== Pseudomonas aeruginosa deaD (ATP-dependent RNA helicase DeaD) ==

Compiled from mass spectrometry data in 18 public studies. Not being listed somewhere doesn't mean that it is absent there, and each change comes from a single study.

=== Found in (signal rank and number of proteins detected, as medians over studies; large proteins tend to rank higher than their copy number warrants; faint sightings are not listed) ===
  cultured cells (Pseudomonas aeruginosa with Pseudomonas phage phiKZ) — no. 280 of 3000 (2 studies, 120 to 430)
  cultured cells (Pseudomonas aeruginosa with Pseudomonas phage WCHPA-P1) — no. 540 of 3400 (1 study)
  intracellular in epithelial cells (Pseudomonas aeruginosa with Homo sapiens) — no. 960 of 4200 (1 study)
  cultured cells — no. 810 of 2800 (13 studies, middle half 300 to 1200)

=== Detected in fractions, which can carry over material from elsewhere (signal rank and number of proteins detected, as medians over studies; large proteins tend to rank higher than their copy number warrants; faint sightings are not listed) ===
  cultured cells, polyphosphate granule-enriched pellet — no. 29 of 720 (1 study)
  cultured cells, extracellular vesicles — no. 220 of 1500 (2 studies, 110 to 340)
  cultured cells, soluble fraction — no. 330 of 2200 (1 study)

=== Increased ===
  Pseudomonas aeruginosa clinical isolate LESB58 grown in cation-adjusted Mueller-Hinton broth; hydrogen peroxide (2 h) vs untreated 2 h control: 2.2× (n=4)
  Pseudomonas aeruginosa cultured in LB medium to early stationary phase; oxaborole-resistant mutant 10 vs wild type: 1.9× (n=4)
  Pseudomonas aeruginosa cultured in LB medium to early stationary phase; oxaborole-resistant mutant 11 vs wild type: 2.1× (n=4)
  Pseudomonas aeruginosa UCBPP-PA14 cells in MOPS minimal medium; nutrient-replete growth vs 48 h nitrogen starvation: 3.6× (n=4)